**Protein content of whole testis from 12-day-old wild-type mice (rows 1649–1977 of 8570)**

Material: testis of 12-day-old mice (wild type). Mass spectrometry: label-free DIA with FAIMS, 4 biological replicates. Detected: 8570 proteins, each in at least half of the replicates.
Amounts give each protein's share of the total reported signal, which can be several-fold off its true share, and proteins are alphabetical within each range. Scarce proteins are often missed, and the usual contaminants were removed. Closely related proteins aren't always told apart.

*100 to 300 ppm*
gene,accession
Abhd12,Q99LR1
Abhd4,Q8VD66
Adprh,P54923
Aldh4a1,Q8CHT0
Ap3m1,Q9JKC8
Atxn2l,Q7TQH0
Cdk1,P11440
Col5a1,O88207
Cpne3,Q8BT60
Csnk1a1,Q8BK63
Ctnnal1,O88327
Cwc15,Q9JHS9
Dctn1,O08788
Ddx18,Q8K363
Dhrs7,Q9CXR1
Dkc1,Q9ESX5
Dnajc2,P54103
Dpm1,O70152
Emc8,O70378
Fbxo21,Q8VDH1
Gcat,O88986
Ggct,Q9D7X8
Ighg1,P01869
Ilkap,Q8R0F6
Kctd12,Q6WVG3
Kpna4,O35343
Letm1,Q9Z2I0
Lrp1,Q91ZX7
Mettl16,Q9CQG2
Mtch1,Q791T5
Mtx1,P47802
Mxra7,Q9CZH7
Myo1d,Q5SYD0
Ndufa8,Q9DCJ5
Opa1,P58281
Osbpl11,Q8CI95
Pald1,P70261
Plcd1,Q8R3B1
Plod3,Q9R0E1
Pnma6e,A0A140LIU8
Polr2h,Q923G2
Ppp2r5d,Q7TNL5
Pqbp1,Q91VJ5
Ptma,P26350
Pwwp3b,Q4VA55
Rbmxl2,Q9DAE2
Rsrc2,A2RTL5
Sh3bgrl2,Q8BG73
Srp14,P16254
Tdrp,Q8C5P7
Tm9sf3,Q9ET30
Tmed2,Q9R0Q3
Tmem33,Q9CR67
Tmem35a,Q9D328
Tmem43,Q9DBS1
Tmx1,Q8VBT0
Uqcrq,Q9CQ69
Ythdf2,Q91YT7

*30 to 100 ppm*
symbol,protein id
1700013H16Rik,Q9DAC5
2410002F23Rik,Q3TE80
Aamdc,Q8R0P4
Acaa1a,Q921H8
Acat3,Q80X81
Acot13,Q9CQR4
Acsl1,P41216
Adpgk,Q8VDL4
Adsl,P54822
Agk,Q9ESW4
Agps,Q8C0I1
Aip,O08915
Akap8,Q9DBR0
Amh,P27106
Ankfy1,Q810B6
Anxa1,P10107
Ap1s1,P61967
Apool,Q78IK4
Appl1,Q8K3H0
Aprt,P08030
Arhgef7,Q9ES28
Arl1,P61211
Arpc1a,Q9R0Q6
Atp2b1,G5E829
Atp6v1b1,Q91YH6
Atr,Q9JKK8
Bgn,P28653
Bicd2,Q921C5
Bop1,P97452
Bri3bp,Q8BXV2
Brk1,Q91VR8
Brox,Q8K2Q7
Bud31,Q6PGH1
Bysl,O54825
C5,P06684
Cab39l,Q9DB16
Carmil1,Q6EDY6
Cars1,Q9ER72
Cbx5,Q61686
Ccdc25,Q78PG9
Cd34,Q64314
Cdc42bpb,Q7TT50
Cdc73,Q8JZM7
Cdh2,P15116
Cfl2,P45591
Clint1,Q99KN9
Cluh,Q5SW19
Cmas,Q99KK2
Cox5a,P12787
Cox5b,P19536
Cpne8,Q9DC53
Cpox,P36552
Cpsf1,Q9EPU4
Cpsf3,Q9QXK7
Crkl,P47941
Crnkl1,P63154
Cul1,Q9WTX6
Cyp17a1,P27786
Cyp51a1,Q8K0C4
Dad1,P61804
Dbt,P53395
Dhcr7,O88455
Dhx16,G3X8X0
Dhx30,Q99PU8
Dnajc9,Q91WN1
Dnmt3a,O88508
Eif1b,Q9CXU9
Eif2a,Q8BJW6
Eif4a2,P10630
Elp2,Q91WG4
Emilin3,P59900
Epb41l3,Q9WV92
Eral1,Q9CZU4
Ergic1,Q9DC16
Espn,Q9ET47
Ezr,P26040
F13a1,Q8BH61
F2,P19221
FAM120A,Q6A0A9
Fermt2,Q8CIB5
Fhl1,P97447
Fhl2,O70433
Fip1l1,Q9D824
Fnta,Q61239
Frg1,P97376
Gas7,Q60780
Gatd1,Q8BFQ8
Git2,Q9JLQ2
Glmn,Q8BZM1
Gnas,Q6R0H7
Gnpda2,Q9CRC9
Gpd1l,Q3ULJ0
Gsk3b,Q9WV60
Gstm4,Q8R5I6
Gtf2b,P62915
Gtf2f1,Q3THK3
Hagh,Q99KB8
Hcfc2,Q9D968
Hddc2,Q3SXD3
Heatr1,G3X9B1
Herc4,Q6PAV2
Hsd17b11,Q9EQ06
Hsdl1,Q8BTX9
Hsdl2,Q2TPA8
Htt,P42859
Igf2r,Q07113
Ints11,Q9CWS4
Ints3,Q7TPD0
Ipo9,Q91YE6
Itih2,Q61703
Jpt1,P97825
Kif11,Q6P9P6
Klc4,Q9DBS5
Kpna6,O35345
Kyat3,Q71RI9
Lcmt1,A2RTH5
Lemd2,Q6DVA0
Lig3,P97386
Lrba,Q9ESE1
Lsm14a,Q8K2F8
Lxn,P70202
Lypla2,Q9WTL7
Mad2l1,Q9Z1B5
Maged1,Q9QYH6
Maoa,Q64133
Map1lc3b,Q9CQV6
Map2k2,Q63932
Mapk14,P47811
Mccc2,Q3ULD5
Mfap4,Q9D1H9
Minpp1,Q9Z2L6
Mmut,P16332
Mob4,Q6PEB6
Mogs,Q80UM7
Mrfap1,Q9CQL7
Msi1,Q61474
Mta2,Q9R190
Mtx2,O88441
Mvd,Q99JF5
Mydgf,Q9CPT4
Myg1,Q9JK81
Nagk,Q9QZ08
Ncoa5,Q91W39
Ndrg3,Q9QYF9
Ndufa6,Q9CQZ5
Ndufb1,P0DN34
Ndufv2,Q9D6J6
Nfatc2ip,O09130
Nfu1,Q9QZ23
Nid2,O88322
Nif3l1,Q9EQ80
Nop10,Q9CQS2
Npr1,P18293
Nrbp1,Q99J45
Nt5c,Q9JM14
Nt5c3a,Q9D020
Nudt16l1,Q8VHN8
Nudt2,P56380
Nup160,Q9Z0W3
Nup85,Q8R480
Ociad1,Q9CRD0
Osbpl1a,Q91XL9
Pak3,Q61036
Papola,Q61183
Pcca,Q91ZA3
Pdhx,Q8BKZ9
Pdk1,Q8BFP9
Pdlim3,O70209
Pdpr,Q7TSQ8
Pds5a,Q6A026
Pigs,Q6PD26
Pkn1,P70268
Plekho2,Q8K124
Pofut2,Q8VHI3
Poglut3,G5E897
Pold2,O35654
Polr2a,P08775
Polr2l,P62876
Ppa2,Q91VM9
Ppcs,Q8VDG5
Ppig,A2AR02
Ppme1,Q8BVQ5
Ppp1cb,P62141
Ppp4r3a,Q6P2K6
Prelp,Q9JK53
Prpf31,Q8CCF0
Prpsap1,Q9D0M1
Prrc1,Q3UPH1
Prrc2c,Q3TLH4
Psmg1,Q9JK23
Psmg2,Q9EST4
Ptk7,Q8BKG3
Ptpn23,Q6PB44
Pycr3,Q9DCC4
Pygm,Q9WUB3
Rab21,P35282
Rab35,Q6PHN9
Rab5b,P61021
Rad50,P70388
Rae1,Q8C570
Ranbp3,Q9CT10
Rap1gds1,E9Q912
Raver1,Q9CW46
Rbm12,Q8R4X3
Rbp4,Q00724
Rhot1,Q8BG51
Rnf17,Q99MV7
Rps24,P62849
Rrp12,Q6P5B0
Rrp9,Q91WM3
RtcA,Q9D7H3
RTRAF,Q9CQE8
Sap18,O55128
Sart1,Q9Z315
Sccpdh,Q8R127
Scrn1,Q9CZC8
Septin14,Q9DA97
Sin3a,Q60520
Skic8,Q9ERF3
Smarcc2,Q6PDG5
Smarce1,O54941
Smc1a,Q9CU62
Smc2,Q8CG48
Sms,P97355
Snrpb2,Q9CQI7
Snx2,Q9CWK8
Snx27,Q3UHD6
Spr,Q64105
Src,P05480
Srsf11,Q3UIX4
Sun2,Q8BJS4
Supt4h1a/Supt4h1b,P63271
Taf7l,Q9D3R9
Tfam,P40630
Thoc2l,E9Q5E2
Thoc3,Q8VE80
Thyn1,Q91YJ3
Tjp2,Q9Z0U1
Tkfc,Q8VC30
Tktl1,Q99MX0
Tmco1,Q921L3
Tor1aip1,Q921T2
Tp53bp1,P70399
Tra2b,P62996
Trim25,Q61510
Tsfm,Q9CZR8
Tsg101,Q61187
Tuba4a,P68368
Tubb2b,Q9CWF2
Tubg1,P83887
U2surp,Q6NV83
Unc119,Q9Z2R6
Unc119b,Q8C4B4
Urod,P70697
Usp19,Q3UJD6
Usp26,Q99MX1
Usp8,Q80U87
Vps25,Q9CQ80
Vps28,Q9D1C8
Vta1,Q9CR26
Wasl,Q91YD9
Wdhd1,P59328
Wdr18,Q4VBE8
Xpo5,Q924C1
Ybx1,P62960
Ythdc2,B2RR83
Zc3h15,Q3TIV5
Zc3h7b,F8VPP8
Zcwpw1,Q6IR42
Zfr,O88532
Zng1,Q8VEH6